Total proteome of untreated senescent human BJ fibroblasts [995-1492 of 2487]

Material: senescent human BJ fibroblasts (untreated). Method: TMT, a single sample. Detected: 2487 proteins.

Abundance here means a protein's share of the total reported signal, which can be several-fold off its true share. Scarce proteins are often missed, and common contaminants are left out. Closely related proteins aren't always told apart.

CD9: 79 ppm; EPHX1: 79 ppm; COG7: 78 ppm; ACSL4: 78 ppm; USP7: 78 ppm; AP1G1: 78 ppm; NRDC: 78 ppm; CRABP2: 77 ppm; UBAP2L: 77 ppm; GNPDA2: 77 ppm; MAP3K20: 77 ppm; AIMP1: 77 ppm; PBXIP1: 76 ppm; OPTN: 76 ppm; LHPP: 76 ppm; SDHC: 76 ppm; FAP: 76 ppm; GPC1: 76 ppm; MTDH: 76 ppm; CAV1: 76 ppm; EIF4H: 76 ppm; MAN2A1: 76 ppm; PSMD5: 76 ppm; GLB1: 76 ppm; ACBD3: 75 ppm; LMF2: 75 ppm; PIGS: 75 ppm; MFSD10: 75 ppm; ATG3: 75 ppm.
NXN: 75 ppm; ECI1: 75 ppm; COL1A2: 75 ppm; VPS4B: 75 ppm; SLC1A5: 75 ppm; PTPA: 74 ppm; ZYG11A: 74 ppm; AP3B1: 74 ppm; TXNDC17: 74 ppm; RECK: 74 ppm; RMDN1: 74 ppm; YBX1: 74 ppm; BSG: 74 ppm; TPR: 74 ppm; PCYT1A: 74 ppm; CSDE1: 73 ppm; PNP: 73 ppm; PSG5: 73 ppm; LYPLA2: 73 ppm; SOD1: 73 ppm; PLBD2: 73 ppm; CNTNAP4: 72 ppm; CNOT1: 72 ppm; CORO1B: 72 ppm; SH3GLB1: 72 ppm; APPL2: 72 ppm; CUL2: 72 ppm; PALLD: 72 ppm; TMX2: 72 ppm.
AHSA1: 71 ppm; HSPA4L: 71 ppm; BPNT2: 71 ppm; IPO8: 71 ppm; PTK7: 71 ppm; NCLN: 70 ppm; NDUFA5: 70 ppm; DPY30: 70 ppm; NNT: 70 ppm; VPS4A: 70 ppm; CTNNA2: 70 ppm; UPF1: 69 ppm; PPP2R5D: 69 ppm; BCAT1: 69 ppm; VPS28: 69 ppm; SRM: 69 ppm; RPL38: 69 ppm; ASAP2: 69 ppm; DDT: 68 ppm; GNA13: 68 ppm; IPO9: 68 ppm; CSNK2A1: 68 ppm; COG5: 68 ppm; FTO: 68 ppm; CIRBP: 67 ppm; ICAM1: 67 ppm; ITGA5: 67 ppm; FSTL1: 67 ppm; GYG1: 67 ppm.
MTHFD1: 67 ppm; MARS1: 67 ppm; COPS5: 67 ppm; SNRPA1: 67 ppm; FNDC3A: 67 ppm; PPME1: 67 ppm; TMED9: 66 ppm; SUB1: 66 ppm; DYNLT1: 66 ppm; GPS1: 66 ppm; FKBP15: 66 ppm; CTNNB1: 66 ppm; CAVIN3: 66 ppm; CCT6B: 66 ppm; ACAA2: 66 ppm; NAA25: 65 ppm; MYO6: 65 ppm; PTGS1: 65 ppm; HSBP1: 65 ppm; PNPT1: 65 ppm; NPLOC4: 65 ppm; PTBP3: 64 ppm; SLC25A24: 64 ppm; HEBP1: 64 ppm; PLCB3: 64 ppm; SNX2: 64 ppm; GPX8: 63 ppm; TNPO3: 63 ppm; SRPRB: 63 ppm.
AKT2: 63 ppm; THOP1: 63 ppm; UFM1: 63 ppm; GORASP2: 62 ppm; ITGA1: 62 ppm; VPS33B: 62 ppm; FAM114A2: 62 ppm; BPNT1: 62 ppm; RPL18: 62 ppm; EIF5B: 62 ppm; SPCS2: 61 ppm; DOCK5: 61 ppm; FIS1: 61 ppm; GCC2: 61 ppm; U2AF2: 61 ppm; MTAP: 61 ppm; ACTR10: 61 ppm; COL18A1: 61 ppm; TNPO2: 61 ppm; HINT1: 61 ppm; MPI: 61 ppm; ASAP1: 61 ppm; DNM1: 61 ppm; KHSRP: 61 ppm; GLRX3: 61 ppm; RFTN1: 60 ppm; MIA3: 60 ppm; CEP170: 60 ppm; ZC3H15: 60 ppm.
CHID1: 60 ppm; KPNA1: 60 ppm; PTGES2: 60 ppm; RPL22: 60 ppm; PTGES3: 59 ppm; PSMB5: 59 ppm; GOLGA4: 59 ppm; RUVBL2: 59 ppm; NLN: 59 ppm; EXOC1: 59 ppm; HK2: 59 ppm; ALDH1B1: 59 ppm; LNPEP: 59 ppm; KRAS: 59 ppm; ADAR: 58 ppm; DPP7: 58 ppm; RIC8A: 58 ppm; SCYL1: 58 ppm; ARHGAP18: 58 ppm; DHX15: 58 ppm; TPP1: 57 ppm; ABCF2: 57 ppm; EIF1B: 57 ppm; LAMTOR2: 57 ppm; COMMD1: 57 ppm; KHDRBS1: 57 ppm; FARSA: 57 ppm; HSD17B11: 57 ppm; CEMIP: 57 ppm.
DNMBP: 57 ppm; STAM: 56 ppm; UBQLN1: 56 ppm; RPL21: 56 ppm; OXCT1: 56 ppm; ALDH3A2: 56 ppm; PNPLA6: 56 ppm; VPS25: 55 ppm; ISOC2: 55 ppm; LAMTOR5: 55 ppm; GATD3B: 55 ppm; NF1: 55 ppm; PCNA: 55 ppm; DNAJC13: 55 ppm; UBQLN2: 55 ppm; PLAA: 55 ppm; DDX1: 54 ppm; ELMO2: 54 ppm; PITRM1: 54 ppm; EFL1: 54 ppm; OS9: 54 ppm; COPS8: 54 ppm; AHCYL1: 54 ppm; STK24: 54 ppm; VPS16: 54 ppm; PARP4: 54 ppm; UBA2: 53 ppm; EXOC8: 53 ppm; CPNE1: 53 ppm.
DHRS3: 53 ppm; TPP2: 53 ppm; RAB21: 53 ppm; PYCR1: 53 ppm; ZPR1: 53 ppm; EFTUD2: 53 ppm; ERLIN1: 53 ppm; PAFAH1B3: 53 ppm; PDCD5: 52 ppm; CLPTM1L: 52 ppm; LAMP2: 52 ppm; PIGK: 52 ppm; PRPSAP1: 52 ppm; EIF2B1: 52 ppm; SLC16A3: 52 ppm; MTHFD1L: 52 ppm; HMBS: 52 ppm; CAP2: 51 ppm; PRPS1L1: 51 ppm; RANBP1: 51 ppm; CPT1A: 51 ppm; MAP7D1: 51 ppm; GPX1: 51 ppm; PPP4R1: 51 ppm; RAB23: 51 ppm; DAG1: 51 ppm; MAT2B: 51 ppm; SF3B3: 51 ppm; VPS13C: 51 ppm.
PLPBP: 51 ppm; ETHE1: 50 ppm; U2AF1: 50 ppm; POFUT2: 50 ppm; PIGN: 50 ppm; CAPG: 50 ppm; ILVBL: 50 ppm; EIF6: 50 ppm; TMTC3: 50 ppm; SLC44A1: 50 ppm; SCOC: 50 ppm; SLC9A1: 50 ppm; RAB34: 49 ppm; CPD: 49 ppm; PSMF1: 49 ppm; CMBL: 49 ppm; ABCF1: 49 ppm; ERBIN: 49 ppm; TMX4: 49 ppm; CCDC22: 49 ppm; RRP12: 49 ppm; STIM1: 48 ppm; MTSS2: 48 ppm; STT3A: 48 ppm; CYB5B: 48 ppm; RCN2: 48 ppm; NBAS: 48 ppm; KLC2: 48 ppm; UQCRC2: 48 ppm.
AMPD3: 48 ppm; RPS4Y1: 48 ppm; EPS8L2: 48 ppm; PRPS1: 48 ppm; BET1: 48 ppm; BZW2: 48 ppm; GBA1: 48 ppm; AMPD2: 47 ppm; IGFBP7: 47 ppm; LSM4: 47 ppm; DECR1: 47 ppm; PEPD: 47 ppm; PAFAH1B1: 47 ppm; UBA3: 47 ppm; GOLGA2: 47 ppm; CACYBP: 47 ppm; ITPR2: 47 ppm; PREPL: 47 ppm; WFS1: 47 ppm; RBPMS: 47 ppm; KARS1: 46 ppm; ECH1: 46 ppm; FHIP2A: 46 ppm; RND3: 46 ppm; ANXA11: 46 ppm; ADGRE5: 46 ppm; VPS18: 46 ppm; PCK2: 46 ppm; RIMOC1: 45 ppm.
EPS15: 45 ppm; SCCPDH: 45 ppm; ZW10: 45 ppm; EIF3K: 45 ppm; CES2: 45 ppm; SUGT1: 45 ppm; GNPAT: 45 ppm; PPFIBP1: 45 ppm; STAT6: 45 ppm; G3BP2: 45 ppm; TBC1D8B: 45 ppm; TBC1D23: 45 ppm; RPS6KA3: 44 ppm; DDX5: 44 ppm; LACTB2: 44 ppm; AIP: 44 ppm; C12orf57: 44 ppm; NUP93: 44 ppm; GET3: 43 ppm; EXOC6B: 43 ppm; SNX1: 43 ppm; EIF3H: 43 ppm; EIF3D: 43 ppm; SF1: 43 ppm; SH3BGRL3: 43 ppm; MEST: 43 ppm; ERLIN2: 43 ppm; AP2S1: 43 ppm; PI4KA: 43 ppm.
DDX17: 43 ppm; INPPL1: 42 ppm; GLA: 42 ppm; SYAP1: 42 ppm; STX7: 42 ppm; SLC4A7: 42 ppm; HEBP2: 42 ppm; MGLL: 42 ppm; ANKRD17: 42 ppm; PPP2CA: 42 ppm; NDUFA9: 42 ppm; ACAT2: 42 ppm; CRYZ: 42 ppm; F3: 42 ppm; RPA1: 41 ppm; RHOT2: 41 ppm; RPS6: 41 ppm; SERPINB6: 41 ppm; RPS11: 41 ppm; LAMTOR1: 41 ppm; NEDD1: 41 ppm; DPM1: 41 ppm; GOSR2: 41 ppm; TIGAR: 40 ppm; PAPSS1: 40 ppm; RANBP2: 40 ppm; DHRS7B: 40 ppm; MAT2A: 40 ppm; VAV2: 40 ppm.
NSUN2: 40 ppm; GSS: 40 ppm; VPS26A: 40 ppm; GRSF1: 40 ppm; PTGS2: 40 ppm; DYNC1I2: 40 ppm; CKB: 40 ppm; SH3GL1: 39 ppm; SMS: 39 ppm; FUBP1: 39 ppm; GAMT: 39 ppm; ARHGAP17: 39 ppm; UROD: 39 ppm; RPL30: 39 ppm; UNC45A: 39 ppm; TGFB1I1: 39 ppm; COMMD8: 39 ppm; MRPL44: 39 ppm; SUCLG1: 39 ppm; DCTN3: 39 ppm; TRAPPC3: 39 ppm; VPS33A: 38 ppm; DNASE1L1: 38 ppm; DNAJC10: 38 ppm; MICAL1: 38 ppm; ERAP1: 38 ppm; HMOX2: 38 ppm; ADAM10: 38 ppm; ANO6: 38 ppm.
ABI1: 38 ppm; PALM2AKAP2: 38 ppm; WASF2: 38 ppm; PDXDC1: 38 ppm; NCBP1: 38 ppm; ATP2C1: 38 ppm; DDX19A: 38 ppm; ARMH3: 37 ppm; IMMT: 37 ppm; CDK4: 37 ppm; SEC23IP: 37 ppm; DDX6: 37 ppm; ENAH: 37 ppm; VPS11: 37 ppm; ABCF3: 37 ppm; DPP3: 37 ppm; ITCH: 37 ppm; STK39: 37 ppm; HARS2: 37 ppm; FUBP3: 37 ppm; EPHA2: 37 ppm; HINT2: 37 ppm; CRYAB: 37 ppm; FNDC3B: 36 ppm; MMP14: 36 ppm; XPO5: 36 ppm; WDR77: 36 ppm; XPO4: 36 ppm; MRE11: 36 ppm.
LIPA: 36 ppm; MAVS: 36 ppm; RCC1: 36 ppm; NAGLU: 36 ppm; WDR82: 36 ppm; EIF3G: 36 ppm; NIPSNAP3A: 36 ppm; RPRD1B: 36 ppm; RRM1: 36 ppm; PAK1: 36 ppm; ARMC9: 36 ppm; PCMT1: 36 ppm; ARPC5: 36 ppm; ACADM: 36 ppm; SLC35B2: 35 ppm; TRHDE: 35 ppm; TRAP1: 35 ppm; AIMP2: 35 ppm; USP15: 35 ppm; TKFC: 35 ppm; POTEJ: 35 ppm; COPS3: 35 ppm; UBE3C: 35 ppm; RHOT1: 35 ppm; GFM2: 35 ppm; ARHGAP5: 35 ppm; SNTB2: 35 ppm; PRPF31: 35 ppm; RABGGTA: 34 ppm.
DNAJA1: 34 ppm; GRAMD2B: 34 ppm; MRPL12: 34 ppm; GMPPA: 34 ppm; TENT5A: 34 ppm; DERL1: 34 ppm; DNAJC7: 34 ppm; MTMR6: 34 ppm; LAMA4: 34 ppm; WASHC2A: 34 ppm; DDRGK1: 34 ppm; PGP: 34 ppm; ELP2: 34 ppm; NUBP2: 34 ppm; MOSPD2: 34 ppm; DDX42: 34 ppm; LASP1: 33 ppm; SCO1: 33 ppm; BAG3: 33 ppm; TP53I3: 33 ppm; PRKAB2: 33 ppm; MTCH2: 33 ppm; COX5A: 33 ppm; PRPS2: 33 ppm; PPM1F: 33 ppm; SLC12A9: 33 ppm; LRSAM1: 33 ppm; DHX36: 33 ppm; QNG1: 33 ppm.
DHRS7: 33 ppm; GALNT6: 33 ppm; SYMPK: 33 ppm; DYNLRB1: 33 ppm; TBRG4: 33 ppm; UBXN6: 33 ppm; ALG2: 33 ppm; NUDCD1: 33 ppm; PACS1: 33 ppm; CLINT1: 33 ppm; CTSA: 32 ppm; IAH1: 32 ppm; ABAT: 32 ppm; CLIP1: 32 ppm; HCFC1: 32 ppm; P4HTM: 32 ppm; TRIP11: 32 ppm; TOR1AIP2: 32 ppm; OXSR1: 32 ppm; MAGED2: 32 ppm; EXOC5: 32 ppm; CLASP1: 32 ppm; MYO18A: 32 ppm; ITPA: 32 ppm; SEC24B: 32 ppm; SUPT6H: 32 ppm; TPBG: 32 ppm; GSK3B: 32 ppm; PPP6R3: 32 ppm.
ARHGEF17: 32 ppm; DOCK7: 31 ppm; LRRC47: 31 ppm; TOR1A: 31 ppm; SLC44A2: 31 ppm.